**Eukaryotic translation initiation factor 3 subunit I (eif3i), Xenopus tropicalis [Q5EBE8]**

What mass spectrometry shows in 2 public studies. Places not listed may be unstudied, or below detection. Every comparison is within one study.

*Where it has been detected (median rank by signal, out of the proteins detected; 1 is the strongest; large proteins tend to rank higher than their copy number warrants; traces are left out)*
• toe tip | rank 120 of 2300 (1 study)
• back skin | rank 210 of 2100 (1 study)
• toe tip with claw | rank 260 of 2100 (1 study)
• embryo | rank 350 of 1900 (1 study)